Ergic3 Endoplasmic reticulum-Golgi intermediate compartment protein, Rattus norvegicus [D3ZU83]

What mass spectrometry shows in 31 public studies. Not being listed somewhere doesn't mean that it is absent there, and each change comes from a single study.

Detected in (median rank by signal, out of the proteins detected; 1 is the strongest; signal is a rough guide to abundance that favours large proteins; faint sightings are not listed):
• trigeminal ganglion — rank 580 of 4800 (1 study)
• R28 cells — rank 640 of 4200 (1 study)
• submandibular gland — rank 1100 of 4700 (1 study)
• Sertoli cells — rank 1200 of 4400 (1 study)
• kidney tubules — rank 1400 of 5900 (1 study)
• spermatids — rank 1300 of 4200 (1 study)
• glomerulus — rank 1800 of 6200 (1 study)
• spermatocytes — rank 1600 of 4300 (1 study)
• prostate — rank 1700 of 3900 (1 study)
• bone marrow mesenchymal stromal cells — rank 2500 of 7300 (1 study)
• atrial cardiomyocytes — rank 2000 of 4400 (1 study)
• liver — rank 2500 of 4300 (4 studies, 1600 to 3300)
• RCS cells — rank 2300 of 3400 (1 study)
• primitive heart tube — rank 3300 of 7100 (1 study)
• INS-1E cells — rank 4000 of 10000 (1 study)
• frontal cortex — rank 2800 of 4800 (1 study)
• NR8383 cells — rank 3200 of 6000 (1 study)
• cardiomyocytes — rank 2800 of 4700 (2 studies, 2000 to 3700)
• neurointermediate lobe of pituitary — rank 3500 of 7400 (2 studies, 3000 to 4100)
• kidney — rank 3600 of 7600 (2 studies, 3400 to 3800)
• hippocampus — rank 3600 of 6800 (4 studies, 2900 to 4500)
• cultured neuronal cells — rank 3500 of 6300 (1 study)
• heart primordium — rank 3800 of 7200 (1 study)
• heart — rank 3700 of 6500 (2 studies, 2900 to 4400)
• right atrium — rank 3600 of 5700 (1 study)
• left atrium — rank 3900 of 5600 (1 study)

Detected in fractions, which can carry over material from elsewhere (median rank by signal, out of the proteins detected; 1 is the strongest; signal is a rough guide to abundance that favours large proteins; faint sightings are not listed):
• L6 myoblasts, membranes — rank 730 of 6200 (1 study)
• liver, microsomes — rank 1200 of 5400 (1 study)
• INS-1E cells, membranes — rank 2300 of 9300 (1 study)

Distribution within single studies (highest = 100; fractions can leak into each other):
• fractions of INS-1E cells: membranes 100, whole 47, nucleus 28, cytoplasm 3

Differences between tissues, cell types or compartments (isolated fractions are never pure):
• Rattus norvegicus INS-1E cells | cytoplasm vs total lysate | 20× lower (n=3)
• Rattus norvegicus INS-1E cells | membrane fraction vs total lysate | 1.7× higher (n=3)
• Rattus norvegicus INS-1E cells | nucleus vs total lysate | 1.7× lower (n=3)